Title: GSTM3 (Glutathione S-transferase) in Macaca mulatta

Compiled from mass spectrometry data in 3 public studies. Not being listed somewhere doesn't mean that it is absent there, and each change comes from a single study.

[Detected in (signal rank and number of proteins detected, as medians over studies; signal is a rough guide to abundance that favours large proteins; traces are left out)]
seminal plasma  #120 of 1600 (1 study)
entorhinal cortex  #120 of 1300 (1 study)
ovary  #240 of 4400 (1 study)
adrenal gland  #310 of 7100 (1 study)
primary visual cortex  #140 of 1200 (1 study)
dorsolateral prefrontal cortex  #180 of 1100 (1 study)
supramarginal gyrus  #540 of 6200 (1 study)
hippocampus  #540 of 5800 (1 study)
superior temporal gyrus  #590 of 6000 (1 study)
hypothalamus  #620 of 6100 (1 study)
heart  #500 of 3300 (1 study)
aortic arch  #630 of 4800 (1 study)
carotid artery  #650 of 4500 (1 study)
frontal pole  #760 of 6000 (1 study)
skin of back  #920 of 5300 (1 study)
uterus  #910 of 4800 (1 study)
skeletal muscle  #610 of 2000 (1 study)
ileocecum  #1100 of 5300 (1 study)
thyroid gland  #1100 of 5000 (1 study)
fallopian tube  #1200 of 6400 (1 study)
facial skin  #890 of 3400 (1 study)
duodenum  #1200 of 5900 (1 study)
cecum  #1300 of 6500 (1 study)
stomach  #1300 of 6600 (1 study)
femoral artery  #1000 of 3500 (1 study)
femoral vein  #1000 of 3300 (1 study)
lung  #1400 of 6200 (1 study)
pituitary gland  #1500 of 7200 (1 study)
spleen  #2500 of 6400 (1 study)
kidney  #2700 of 5900 (1 study)
pancreas  #3200 of 5300 (1 study)
thymus  #3600 of 6800 (1 study)
liver  #3300 of 4900 (1 study)